**Pseudomonas putida PP_4570, Aspartyl/asparaginy/proline hydroxylase domain-containing protein**

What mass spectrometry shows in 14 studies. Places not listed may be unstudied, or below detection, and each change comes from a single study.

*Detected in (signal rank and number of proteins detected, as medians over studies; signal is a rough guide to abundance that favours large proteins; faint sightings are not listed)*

- cultured cells [#770 of 2000 (14 studies, middle half 590 to 950)]

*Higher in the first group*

- engineered Pseudomonas putida KT2440 strain grown in M9 minimal medium | L-malate added to D-alanine vs D-alanine alone | 1.6-fold (n=3)
- Pseudomonas putida KT2440 wild-type strain cultures | glucose with acetate vs glucose alone | 2-fold (n=3)
- Pseudomonas putida KT2440 engineered strain 2595 | 24 h vs 8 h in deepwell plates | 1.6-fold (n=3)
- Pseudomonas putida KT2440 engineered strain 2595 | 48 h vs 8 h in deepwell plates | 1.6-fold (n=3)
- Pseudomonas putida KT2440 CRISPRi strains engineered for isoprenol production | CRISPRi PP_0368+PP_0751+PP_0812 vs control strain | 1.5-fold (n=3)
- rhamnolipid-producing Pseudomonas putida JAG1 (KT2440 derivative) cells grown in M9 mineral medium | acetate vs glucose as sole carbon source | 1.8-fold (n=5)

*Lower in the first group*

- cells of engineered Pseudomonas putida KT2440 strains | evolved strain LSM1 vs parental strain JE3692, both in high sugar mixture medium | 3.4-fold (n=4)
- genome-reduced Pseudomonas putida KT2440 SEM1.4 cells grown on acetate minimal medium | acetate-evolved clone vs parental strain, both grown in 100 mM acetate | 3.6-fold (n=4)
- genome-reduced Pseudomonas putida KT2440 SEM1.4 cells grown on acetate minimal medium | gacA E197K and fabB L77P double mutant vs parental strain, both grown in 100 mM acetate | 2.2-fold (n=4)